## Arabidopsis thaliana Polygalacturonate 4-alpha-galacturonosyltransferase (GAUT1)

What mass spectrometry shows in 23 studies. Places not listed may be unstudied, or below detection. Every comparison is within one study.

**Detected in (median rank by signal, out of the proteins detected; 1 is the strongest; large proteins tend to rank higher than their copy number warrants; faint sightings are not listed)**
- cell suspension culture	#1800 of 4800 (1 study)
- leaf	#1700 of 3800 (2 studies, 1500 to 1900)
- shoot	#1900 of 4100 (2 studies, 1500 to 2400)
- mature pollen	#2000 of 3700 (1 study)
- cultured cells	#2600 of 5100 (2 studies, 1200 to 4000)
- seedling	#2500 of 4300 (7 studies, 1500 to 3000)
- whole plant	#2800 of 5200 (4 studies, 2100 to 3500)
- root	#2700 of 4800 (3 studies, 2000 to 4000)
- seed	#5300 of 7800 (1 study)

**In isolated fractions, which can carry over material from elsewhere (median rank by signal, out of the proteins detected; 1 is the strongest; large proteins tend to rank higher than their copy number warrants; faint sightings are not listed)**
- inflorescence, nuclei-enriched extract	#740 of 3200 (1 study)

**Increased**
- proUBQ10::sfGFP-MfnG (OMY-producing) vs wild type — shoots of 14-day-old Arabidopsis thaliana seedlings grown on MS Gelzan plates — 1.6× (n=3)

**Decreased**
- imbibed (48 h) vs after-ripened seeds, monosomal fraction — seeds of Arabidopsis thaliana accession Cvi-0 — 5.4× (n=3)
- Cvi-0 vs Col-0, imbibed seeds, monosomal fraction — seeds of Arabidopsis thaliana accession Cvi-0 vs seeds of Arabidopsis thaliana accession Col-0 — 3.1× (n=3)
- Cvi-0 vs Col-0, imbibed seeds, polysomal fraction — seeds of Arabidopsis thaliana accession Cvi-0 vs seeds of Arabidopsis thaliana accession Col-0 — 3.8× (n=3)
- nitrogen starvation vs control with nitrogen, in atg8 nine-gene mutant — Arabidopsis thaliana plants — 1.6× (n=4)